== MSMEG_1029 (Probable transcriptional regulatory protein), Mycolicibacterium smegmatis ==

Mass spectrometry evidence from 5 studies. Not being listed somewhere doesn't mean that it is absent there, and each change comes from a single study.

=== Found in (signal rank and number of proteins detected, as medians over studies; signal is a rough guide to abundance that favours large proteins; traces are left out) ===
cultured cells	no. 1200 of 3600 (5 studies, 520 to 1400)

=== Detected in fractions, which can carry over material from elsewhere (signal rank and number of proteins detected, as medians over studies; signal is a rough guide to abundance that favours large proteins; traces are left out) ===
cultured cells, ribosomes	no. 600 of 3100 (1 study)

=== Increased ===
Mycolicibacterium smegmatis MC2 155 cultures grown in 7H9 medium | heat shock 45 °C for 3 h vs 37 °C, wild type | 1.6-fold (n=3)